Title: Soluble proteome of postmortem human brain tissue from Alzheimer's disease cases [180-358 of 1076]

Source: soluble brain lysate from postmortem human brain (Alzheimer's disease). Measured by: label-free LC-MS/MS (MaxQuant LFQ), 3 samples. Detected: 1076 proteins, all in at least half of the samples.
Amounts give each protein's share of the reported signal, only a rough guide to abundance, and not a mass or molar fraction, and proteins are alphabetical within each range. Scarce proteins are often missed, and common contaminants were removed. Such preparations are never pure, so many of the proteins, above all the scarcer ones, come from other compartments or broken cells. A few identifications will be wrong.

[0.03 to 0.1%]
ACAT1 (Acetyl-CoA acetyltransferase, mitochondrial); ACTN4 (Alpha-actinin-4); ADD3 (Gamma-adducin); ADH5 (Alcohol dehydrogenase class-3); AHCYL1 (S-adenosylhomocysteine hydrolase-like protein 1); AHNAK (Neuroblast differentiation-associated protein AHNAK); AK3 (GTP:AMP phosphotransferase AK3, mitochondrial); AKR1B1 (Aldo-keto reductase family 1 member B1); ALDH1A1 (Aldehyde dehydrogenase 1A1); ALDH1L1 (Cytosolic 10-formyltetrahydrofolate dehydrogenase); ALDH4A1 (Delta-1-pyrroline-5-carboxylate dehydrogenase, mitochondrial); ANK2 (Ankyrin-2); AP2A2 (AP-2 complex subunit alpha-2); AQP4 (Aquaporin-4); ARPC2 (Actin-related protein 2/3 complex subunit 2); ARPC3 (Actin-related protein 2/3 complex subunit 3); ARPC4 (Actin-related protein 2/3 complex subunit 4); ATP1A3 (Sodium/potassium-transporting ATPase subunit alpha-3); ATP6V1C1 (V-type proton ATPase subunit C 1); ATP6V1E1 (V-type proton ATPase subunit E 1); ATP6V1G2 (V-type proton ATPase subunit G 2); ATP6V1H (V-type proton ATPase subunit H); BSN (Protein bassoon); C3 (Complement C3); CA2 (Carbonic anhydrase 2).
CACYBP (Calcyclin-binding protein); CAP1 (Adenylyl cyclase-associated protein 1); CAPZB (F-actin-capping protein subunit beta); CCT2 (T-complex protein 1 subunit beta); CCT8 (T-complex protein 1 subunit theta); CDC37 (Hsp90 co-chaperone Cdc37); CDC42 (Cell division control protein 42 homolog); CEND1 (Cell cycle exit and neuronal differentiation protein 1); CFL2 (Cofilin-2); CKB (Creatine kinase B-type); CLTA (Clathrin light chain A); CLTB (Clathrin light chain B); CNP (2',3'-cyclic-nucleotide 3'-phosphodiesterase); CNRIP1 (CB1 cannabinoid receptor-interacting protein 1); CNTN1 (Contactin-1); COTL1 (Coactosin-like protein); CRYL1 (Lambda-crystallin homolog); CTSD (Cathepsin D); CUL3 (Cullin-3); CYFIP2 (Cytoplasmic FMR1-interacting protein 2); CYRIB (CYFIP-related Rac1 interactor B); DLST (Dihydrolipoyllysine-residue succinyltransferase component of 2-oxoglutarate dehydrogenase complex, mitochondrial); DNM1L (Dynamin-1-like protein); DPYSL4 (Dihydropyrimidinase-related protein 4); ECHS1 (Enoyl-CoA hydratase, mitochondrial).
EEF2 (Elongation factor 2); EIF4A2 (Eukaryotic initiation factor 4A-II); ENOPH1 (Enolase-phosphatase E1); EPB41L2 (Band 4.1-like protein 2); EPN1 (Epsin-1); ETFA (Electron transfer flavoprotein subunit alpha, mitochondrial); ETFB (Electron transfer flavoprotein subunit beta); FABP7 (Fatty acid-binding protein, brain); FDPS (Farnesyl pyrophosphate synthase); FGA (Fibrinogen alpha chain); FGG (Fibrinogen gamma chain); FKBP1A (Peptidyl-prolyl cis-trans isomerase FKBP1A); FKBP4 (Peptidyl-prolyl cis-trans isomerase FKBP4); FN3K (Fructosamine-3-kinase); FN3KRP (Ketosamine-3-kinase); GARS1 (Glycine--tRNA ligase); GATD3 (Glutamine amidotransferase-like class 1 domain-containing protein 3, mitochondrial); GDA (Guanine deaminase); GLO1 (Lactoylglutathione lyase); GLOD4 (Glyoxalase domain-containing protein 4); GMFB (Glia maturation factor beta); GOT2 (Aspartate aminotransferase, mitochondrial); GPM6A (Neuronal membrane glycoprotein M6-a); GRHPR (Glyoxylate reductase/hydroxypyruvate reductase); GSTM2 (Glutathione S-transferase Mu 2).
HADH (Hydroxyacyl-coenzyme A dehydrogenase, mitochondrial); HMGB1/HMGB1P1 (High mobility group protein B1); HNRNPK (Heterogeneous nuclear ribonucleoprotein K); HP (Haptoglobin); HPRT1 (Hypoxanthine-guanine phosphoribosyltransferase); HSP90AB1 (Heat shock protein HSP 90-beta); HSPA2 (Heat shock-related 70 kDa protein 2); HSPA5 (Endoplasmic reticulum chaperone BiP); HSPA6 (Heat shock 70 kDa protein 6); HSPE1 (10 kDa heat shock protein, mitochondrial); IDH1 (Isocitrate dehydrogenase [NADP] cytoplasmic); IDH3A (Isocitrate dehydrogenase [NAD] subunit alpha, mitochondrial); LANCL1 (Glutathione S-transferase LANCL1); LASP1 (LIM and SH3 domain protein 1); LGALS1 (Galectin-1); MAP1LC3B/MAP1LC3B2 (Microtubule-associated protein 1 light chain 3 beta); MAP4 (Microtubule-associated protein 4); MAPRE3 (Microtubule-associated protein RP/EB family member 3); ME1 (NADP-dependent malic enzyme); MIF (Macrophage migration inhibitory factor); MT3 (Metallothionein-3); MTPN (Myotrophin); MYO5C (Unconventional myosin-Vc); NCKAP1 (Nck-associated protein 1); NEDD8 (Ubiquitin-like protein NEDD8).
NHERF1 (Na(+)/H(+) exchange regulatory cofactor NHE-RF1); NRCAM (Neuronal cell adhesion molecule); OLA1 (Obg-like ATPase 1); OXCT1 (Succinyl-CoA:3-ketoacid coenzyme A transferase 1, mitochondrial); PAICS (Bifunctional phosphoribosylaminoimidazole carboxylase/phosphoribosylaminoimidazole succinocarboxamide synthetase); PALM (Paralemmin-1); PCSK1N (ProSAAS); PDCD6IP (Programmed cell death 6-interacting protein); PDXP (Chronophin); PFN1 (Profilin-1); PFN2 (Profilin-2); PGM2L1 (Glucose 1,6-bisphosphate synthase); PHGDH (D-3-phosphoglycerate dehydrogenase); PLCB1 (1-phosphatidylinositol 4,5-bisphosphate phosphodiesterase beta-1); PLP1 (Myelin proteolipid protein); PNPO (Pyridoxine-5'-phosphate oxidase); PPA1 (Inorganic pyrophosphatase); PPP1R7 (Protein phosphatase 1 regulatory subunit 7); PPP2R1A (Serine/threonine-protein phosphatase 2A 65 kDa regulatory subunit A alpha isoform); PRDX3 (Thioredoxin-dependent peroxide reductase, mitochondrial); PSAT1 (Phosphoserine aminotransferase); PTGDS (Prostaglandin-H2 D-isomerase); PTMS (Parathymosin); PTPN11 (Tyrosine-protein phosphatase non-receptor type 11); PTPRZ1 (Receptor-type tyrosine-protein phosphatase zeta).
PYGM (Glycogen phosphorylase, muscle form); RAB10 (Ras-related protein Rab-10); RAB11B/RAB11A (Ras-related protein Rab-11B); RAB14 (Ras-related protein Rab-14); RAB1A (Ras-related protein Rab-1A); RAB7A (Ras-related protein Rab-7a); RAD23B (UV excision repair protein RAD23 homolog B); RHOA/RHOC (Transforming protein RhoA); RTN1 (Reticulon-1); RTN4 (Reticulon-4); S100B (Protein S100-B); SARS1 (Serine--tRNA ligase, cytoplasmic); SELENBP1 (Methanethiol oxidase); SEPTIN5 (Septin-5); SEPTIN8 (Septin-8); SEPTIN9 (Septin-9); SH3BGRL (Adapter SH3BGRL); SH3GL3 (Endophilin-A3); SH3GLB2 (Endophilin-B2); SKP1 (S-phase kinase-associated protein 1); SLC1A2 (Excitatory amino acid transporter 2); STMN1 (Stathmin); SUMO2/SUMO4 (Small ubiquitin-related modifier 2); TBCA (Tubulin-specific chaperone A); TCEAL5/TCEAL3 (Transcription elongation factor A protein-like 5).
TMOD2 (Tropomodulin-2); TNR (Tenascin-R); TPD52 (Tumor protein D52); TPPP3 (Tubulin polymerization-promoting protein family member 3); TRIM2 (Tripartite motif-containing protein 2); TUBA4A (Tubulin alpha-4A chain); TUBB3 (Tubulin beta-3 chain); TUBB4A (Tubulin beta-4A chain); UBA1 (Ubiquitin-like modifier-activating enzyme 1); UBE2V2 (Ubiquitin-conjugating enzyme E2 variant 2); WARS1 (Tryptophan--tRNA ligase, cytoplasmic); YWHAG (14-3-3 protein gamma); YWHAH (14-3-3 protein eta); YWHAQ (14-3-3 protein theta).

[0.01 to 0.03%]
ACTR3 (Actin-related protein 3); ACYP2 (Acylphosphatase-2); ARPC1A (Actin-related protein 2/3 complex subunit 1A); CCT6A (T-complex protein 1 subunit zeta); CTSB (Cathepsin B); FKBP3 (Peptidyl-prolyl cis-trans isomerase FKBP3); KBTBD11 (Kelch repeat and BTB domain-containing protein 11); MAPRE1 (Microtubule-associated protein RP/EB family member 1); MAT2A (S-adenosylmethionine synthase isoform type-2); PTGR1 (Prostaglandin reductase 1); PTMA (Prothymosin alpha); SEPTIN6 (Septin-6); SYNE1 (Nesprin-1); TBC1D24 (TBC1 domain family member 24); VSNL1 (Visinin-like protein 1).